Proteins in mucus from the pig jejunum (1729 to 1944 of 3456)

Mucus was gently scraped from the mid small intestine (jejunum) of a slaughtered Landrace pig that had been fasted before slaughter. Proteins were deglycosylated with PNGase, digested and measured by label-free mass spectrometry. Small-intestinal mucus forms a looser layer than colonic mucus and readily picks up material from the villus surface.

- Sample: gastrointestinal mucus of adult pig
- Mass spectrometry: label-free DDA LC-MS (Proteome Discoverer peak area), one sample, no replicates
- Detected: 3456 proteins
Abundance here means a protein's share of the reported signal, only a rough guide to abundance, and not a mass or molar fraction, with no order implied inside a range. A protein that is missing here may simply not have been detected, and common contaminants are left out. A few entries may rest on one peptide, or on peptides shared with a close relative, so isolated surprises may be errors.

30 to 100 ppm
- Uncharacterized protein (A0A287B262)
- Aladin WD repeat nucleoporin (AAAS) [A0A5G2Q9J6]
- ATP binding cassette subfamily B member 8 (ABCB8) [I3LMV8]
- Acyl-CoA thioesterase 9 (ACOT9) [A0A480V3W7]
- Acid phosphatase 6, lysophosphatidic (ACP6) [F1SDC2]
- Aldehyde dehydrogenase 7 family member A1 (ALDH7A1) [A0A286ZL79]
- Cation-transporting ATPase (ATP13A1) [A0A287B1K5]
- AP complex subunit beta (BCL2L15) [A0A287ADT3]
- Bridging integrator 1 (BIN1) [F1RXZ6]
- Uncharacterized protein (BPHL) [A0A5G2R9J7]
- Carbonic anhydrase 13 (CA13) [F1RXC0]
- Caspase 7 (CASP7) [A0A286ZKY7]
- Chromobox 5 (CBX5) [F2Z5T3]
- Ceruloplasmin (CP) [A0A5G2QW05]
- Cathepsin C (CTSC) [F1STR1]
- ATP-dependent RNA helicase DHX29 (DHX29) [F1SLN0]
- DnaJ homolog subfamily B member 11 (DNAJB11) [F1SFJ8]
- Elongator complex protein 1 (ELP1) [F1SP27]
- Electron transfer flavoprotein-ubiquinone oxidoreductase, mitochondrial (ETFDH) [A0A5G2QM65]
- Uncharacterized protein (FBP2) [A0A5G2RBY2]
- Uncharacterized protein (FBXO6) [F1RF93]
- Fermitin family member 2 (FERMT2) [A0A5G2QE98]
- Golgin B1 (GOLGB1) [F1SQ16]
- IKAROS family zinc finger 3 (IKZF3) [F1RX95]
- Ubiquitin-like modifier (ISG15) [A0A287AB58]
- Integrin subunit beta 4 (ITGB4) [A0A5G2QY83]
- Leucyl-tRNA synthetase (LARS) [A0A5G2R6F2]
- C-type lectin domain-containing protein (LOC100625180) [I3LEF9]
- Mitochondrial calcium uniporter (MCU) [A0A287ANK3]
- 39S ribosomal protein L37, mitochondrial (MRPL37) [A0A287BIV6]
- Mitochondrial ribosomal protein S27 (MRPS27) [A0A5G2QIN4]
- Myosin IF (MYO1F) [F1SA47]
- N-myc and STAT interactor (NMI) [I3LKY5]
- Nucleoporin 205 (NUP205) [A0A287BLR4]
- Nuclear RNA export factor 1 (NXF1) [I3LNX4]
- 3-oxoacyl-ACP synthase, mitochondrial (OXSM) [A0A287BNJ7]
- Platelet activating factor acetylhydrolase 1b catalytic subunit 2 (PAFAH1B2) [F2Z5V4]
- Propionyl-CoA carboxylase beta chain, mitochondrial (PCCB) [P79384]
- DNA-directed RNA polymerase subunit (POLR2A) [I3LJR4]
- 5'-AMP-activated protein kinase subunit gamma-1 (PRKAG1) [Q09138]
- Pre-mRNA processing factor 6 (PRPF6) [I3L7Q4]
- Proteasome 26S subunit, ATPase 6 (PSMC6) [A0A286ZXG4]
- 26S proteasome non-ATPase regulatory subunit 14 (PSMD14) [A0A480DPN6]
- Receptor expression-enhancing protein (REEP5) [F1RLG5]
- Ribosomal RNA processing 12 homolog (RRP12) [F1S8Y8]
- SR-related CTD associated factor 4 (SCAF4) [A0A5G2RJB4]
- Solute carrier family 25 member 15 (SLC25A15) [A0A287BBD0]
- SWI/SNF related, matrix associated, actin dependent regulator of chromatin, subfamily a, member 5 (SMARCA5) [A0A286ZP73]
- U1 small nuclear ribonucleoprotein A (SNRPB2) [Q06A96]
- Serine and arginine rich splicing factor 10 (SRSF10) [A0A287B770]
- Stromal interaction molecule 1 (STIM1) [A0A287BKH8]
- Syntaxin binding protein 3 (STXBP3) [F1S580]
- TBC1 domain family member 1 (TBC1D1) [A0A5G2RN68]
- TFCD_C domain-containing protein (TBCD) [F1RZZ1]
- Transmembrane protein 33 (TMEM33) [A0A286ZXJ3]
- Splicing factor U2AF 35 kDa subunit (U2AF1) [A0A287AGI3]
- Uridine 5'-monophosphate synthase (UMPS) [A0A5G2RBV3]
- GST C-terminal domain-containing protein (VARS) [A0A287BPW4]
- WD repeat domain 44 (WDR44) [M3TYU5]
- YTH domain containing 1 (YTHDC1) [A0A287AIB6]

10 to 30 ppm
- Ig-like domain-containing protein (A0A287AP95)
- ATP synthase membrane subunit 6.8PL (A0A287ATV8)
- Ribosomal protein L15 (A0A287BRW3)
- ATP binding cassette subfamily C member 3 (ABCC3) [A0A5G2R4Q5]
- ATP binding cassette subfamily E member 1 (ABCE1) [A0A5G2QNL9]
- Abhydrolase domain containing 10 (ABHD10) [A0A287ABD1]
- Acyl-CoA dehydrogenase family member 10 (ACAD10) [I3LK34]
- Acyl-CoA thioesterase 13 (ACOT13) [F1RUE0]
- A-kinase anchoring protein 9 (AKAP9) [A0A287A579]
- Aldehyde dehydrogenase 16 family member A1 (ALDH16A1) [F1RHZ9]
- Ankyrin repeat domain 22 (ANKRD22) [F1SCY9]
- Annexin (ANXA7) [F1SU59]
- Ataxin 2 (ATXN2) [I3LGU8]
- Bleomycin hydrolase (BLMH) [F1RN71]
- BolA-like protein 2 (BOLA2B) [A0A287BAB5]
- Bromodomain and WD repeat domain containing 1 (BRWD1) [A0A5G2QB67]
- B box and SPRY domain-containing protein isoform 2 (BSPRY) [I3LPW1]
- Uncharacterized protein (C4A) [A0A5G2QCL1]
- Complement component C7 (C7) [A0A5G2QSU4]
- Carbamoyl-phosphate synthetase 2, aspartate transcarbamylase, and dihydroorotase (CAD) [I3LLT2]
- Caspase 10 (CASP10) [A0A286ZWN2]
- Cbl proto-oncogene C (CBLC) [F1RMS6]
- Uncharacterized protein (CDNF) [A0A287B8I3]
- Chromogranin-A (CHGA) [F1SD66]
- CLPTM1 regulator of GABA type A receptor forward trafficking (CLPTM1) [A0A5G2QHL1]
- CCR4-NOT transcription complex subunit 1 (CNOT1) [I3LIC6]
- COP9 constitutive photomorphogenic-like subunit 2 (COPS2) [A7TX82]
- Coronin (CORO1C) [F1RGA9]
- Chromosome segregation 1 like (CSE1L) [I3L918]
- DAB adaptor protein 1 (DAB1) [A0A5G2R6C4]
- DEAD-box helicase 42 (DDX42) [A0A287ASN9]
- Diacylglycerol kinase alpha (DGKA) [P20192]
- DnaJ heat shock protein family (Hsp40) member C13 (DNAJC13) [A0A5G2QLH8]
- Torsin (DYT1) [A7YX22]
- EH domain containing 4 (EHD4) [I3LDA5]
- Eukaryotic translation initiation factor 3 subunit L (EIF3L) [F1SKN5]
- Engulfment and cell motility 2 (ELMO2) [A0A286ZKS3]
- Endonuclease (ENDOG) [F1RR64]
- Endoplasmic reticulum-golgi intermediate compartment 1 (ERGIC1) [A0A5G2QRC0]
- Extended synaptotagmin 1 (ESYT1) [A0A287AH93]
- ETHE1 persulfide dioxygenase (ETHE1) [F1RMV5]
- Exocyst complex component 4 (EXOC4) [F1SNG6]
- Fatty acid-binding protein, heart (FABP3) [O02772]
- Filamin A (FLNA) [A0A286ZXU2]
- Alpha-(1,6)-fucosyltransferase (FUT8) [A0A287AXP4]
- Galactose-1-phosphate uridylyltransferase (GALT) [A0A286ZNF7]
- GTPase activating protein and VPS9 domains 1 (GAPVD1) [A0A5G2RGU3]
- Glyoxalase domain containing 5 (GLOD5) [A0A287AUR6]
- GM2 ganglioside activator (GM2A) [A0A5G2QVV6]
- Glucosamine-6-phosphate isomerase (GNPDA2) [F1S3T0]
- Golgin A5 (GOLGA5) [F1SD67]
- Golgi phosphoprotein 3 (GOLPH3) [M3V855]
- Glyoxylate and hydroxypyruvate reductase (GRHPR) [A0A287A1W5]
- HECT domain E3 ubiquitin protein ligase 3 (HECTD3) [A0A287BP34]
- Huntingtin interacting protein 1 related (HIP1R) [F1REX8]
- Hexokinase 3 (HK3) [K7GQ26]
- Histocompatibility minor 13 (HM13) [F1S7H6]
- High mobility group nucleosome-binding domain-containing protein 5 (HMGN5) [A0A287A617]
- Homeobox D4 (HOXD4) [F1RZG0]
- Isopentenyl-diphosphate delta isomerase 1 (IDI1) [I3LDY2]
- Uncharacterized protein (IGBP1) [K7GQ35]
- Integral membrane protein 2C (ITM2C) [A0A5G2QPR6]
- Ketohexokinase (KHK) [I3LVE1]
- Uncharacterized protein (LNPEP) [F1RNT9]
- SH2 domain-containing protein (LOC100518097) [I3L7E2]
- Ig-like domain-containing protein (LOC100523213) [F1RL06]
- Uncharacterized protein (LOC110259265) [A0A287BIA5]
- LSM6 homolog, U6 small nuclear RNA and mRNA degradation associated (LSM6) [A0A286ZKR5]
- Lactotransferrin (LTF) [A0A5G2QUQ4]
- Uncharacterized protein (LY75) [I3L5Y3]
- Methylmalonyl-CoA mutase, mitochondrial (MMUT) [A0A287BA08]
- Methylthioribose-1-phosphate isomerase (MRI1) [F1SD78]
- 39S ribosomal protein L30, mitochondrial (MRPL30) [A0A5G2QUN8]
- 28S ribosomal protein S28, mitochondrial (MRPS28) [A0A0M3KL56]
- Diphosphomevalonate decarboxylase (MVD) [A0A287AB49]
- Alpha-galactosidase (NAGA) [A0A287BPG3]
- Nicotinamide phosphoribosyltransferase (NAMPT) [A0A287B8D3]
- NCK associated protein 1 like (NCKAP1L) [A0A287BK88]
- NADH:ubiquinone oxidoreductase core subunit S2 (NDUFS2) [A0A5G2R3N7]
- NECAP endocytosis associated 1 (NECAP1) [A0A286ZUQ6]
- NHL repeat containing 2 (NHLRC2) [F1S5H7]
- Negative regulator of ubiquitin like proteins 1 (NUB1) [A0A287B3P5]
- Nucleoporin 133 (NUP133) [A0A287B1V8]
- Nucleoporin 54 (NUP54) [A0A5G2QVQ7]
- Ubiquitin thioesterase (OTUB1) [C5H0C6]
- OXA1L mitochondrial inner membrane protein (OXA1L) [F1S9B6]
- Serine/threonine-protein kinase OSR1 (OXSR1) [A0A5G2Q8F9]
- PEST proteolytic signal containing nuclear protein (PCNP) [A0A287BLB5]
- PDS5 cohesin associated factor A (PDS5A) [A0A286ZQZ0]
- Polyribonucleotide nucleotidyltransferase 1 (PNPT1) [A0A5G2QTX8]
- Uncharacterized protein (PPM1B) [A0A5G2QC54]
- Prolylcarboxypeptidase (PRCP) [A0A287AQY0]
- Protein kinase C (PRKCB_tv2) [K9J4L8]
- Protein arginine methyltransferase 1 (PRMT1) [A0A5G2QA32]
- PC4 and SFRS1 interacting protein 1 (PSIP1) [A0A287BE52]
- Proteasome 26S subunit, non-ATPase 5 (PSMD5) [A0A5G2RF17]
- 26S proteasome non-ATPase regulatory subunit 8 (PSMD8) [A0A287B5Q7]
- Uncharacterized protein (PTGR2) [F1S3H7]
- Protein tyrosine phosphatase non-receptor type 11 (PTPN11) [A0A5G2RBQ6]
- Tyrosine-protein phosphatase non-receptor type 12 (PTPN12) [F1SB86]
- Peptidyl-tRNA hydrolase 2 (PTRH2) [F1S227]
- RAB19, member RAS oncogene family (RAB19) [A0A287ANV5]
- Histone-binding protein RBBP4 (RBBP4) [A0A5K1VU58]
- RB binding protein 7, chromatin remodeling factor (RBBP7) [A0A5G2QYY5]
- Regulator of chromosome condensation 2 (RCC2) [F1SUQ8]
- RHOF (RHOF) [Q06AT7]
- Ribose-5-phosphate isomerase (RPIA) [A2TLM1]
- Uncharacterized protein (RPS24) [A0A5G2QXQ1]
- Small ribosomal subunit protein eS26 (RPS26) [P49171]
- AA_TRNA_LIGASE_II domain-containing protein (SARS2) [F1RI32]
- Secretory carrier-associated membrane protein (SCAMP3) [F1RLJ4]
- Stromal cell derived factor 4 (SDF4) [A0A286ZU24]
- Signal peptidase complex catalytic subunit SEC11 (SEC11C) [F1SM56]
- SEC24 homolog D, COPII coat complex component (SEC24D) [F1S155]
- Selenoprotein I (SELENOI) [I3L5E9]
- Septin-1 (SEPTIN1) [F1RG60]
- Serpin family G member 1 (SERPING1) [A0A5K1UE53]
- Splicing factor 3a subunit 3 (SF3A3) [A0A5G2QSK9]
- S-phase kinase associated protein 1 (SKP1) [A0A5G2R6J9]
- Mitochondrial 2-oxoglutarate/malate carrier protein isoform 1 (SLC25A11) [A0A287AN76]
- Solute carrier family 2 member 5 (SLC2A5) [A0A287A2X6]
- Solute carrier family 5 member 4 (SLC5A4) [F1RLU7]
- SET and MYND domain-containing protein 5 (SMYD5) [A0A287B595]
- Small nuclear ribonucleoprotein-associated protein (SNRPB) [A0A287AG39]
- SNW domain containing 1 (SNW1) [A0A5G2QCT6]
- O-acyltransferase (SOAT2) [F1SGE4]
- Spermatogenesis associated serine rich 2 like (SPATS2L) [A0A287A5B1]
- Signal recognition particle 14 (SRP14) [F1SS29]
- Signal recognition particle 9 (SRP9) [A0A5G2R9X2]
- Serine and arginine repetitive matrix 1 (SRRM1) [A0A286ZM20]
- Single stranded DNA binding protein 1 (SSBP1) [F1SRQ7]
- Suppressor of tumorigenicity 14 protein homolog (ST14) [F1S6D6]
- Signal transducer and activator of transcription 2 (STAT2) [O02799]
- Signal transducer and activator of transcription 5B (STAT5B) [A0A287AYI3]
- Non-specific serine/threonine protein kinase (STK38L) [I3LN61]
- Serine/threonine kinase receptor associated protein (STRAP) [I3LEQ7]
- TBC1 domain family member 10A (TBC1D10A) [F1RFD6]
- Treacle ribosome biogenesis factor 1 (TCOF1) [A0A5G2R479]
- Transmembrane 9 superfamily member (TM9SF4) [A0A287BSC9]
- Transmembrane p24 trafficking protein 4 (TMED4) [A0A5G2QPA9]
- Translocase of outer mitochondrial membrane 20 (TOMM20) [F2Z4X6]
- TP53 regulating kinase (TP53RK) [F1SBF6]
- Thiamin pyrophosphokinase 1 (TPK1) [A0A5G2R3N6]
- tRNA nucleotidyl transferase 1 (TRNT1) [F1SFL7]
- UBIQUITIN_CONJUGAT_2 domain-containing protein (UBE2J1) [F1S0C9]
- Ubiquitin conjugating enzyme E2 K (UBE2K) [A0A287AUE4]
- Uncharacterized protein (UBE4A) [A0A5G2QH63]
- Ubiquitin specific peptidase 33 (USP33) [A0A287BPX6]
- Vasodilator stimulated phosphoprotein (VASP) [A0A286ZJ91]
- VPS26 endosomal protein sorting factor C (VPS26C) [F1SGV6]
- Uncharacterized protein (WBP11) [F1SQ87]
- Exportin 7 (XPO7) [I3LJC4]
- X-ray repair cross-complementing protein 5 (XRCC5) [F1SS19]
- YY1 transcription factor (YY1) [K9IVK7]
- Protein archease isoform 1 (ZBTB8OS) [I3L7E1]
- Zinc finger RNA binding protein (ZFR) [A0A287BAB1]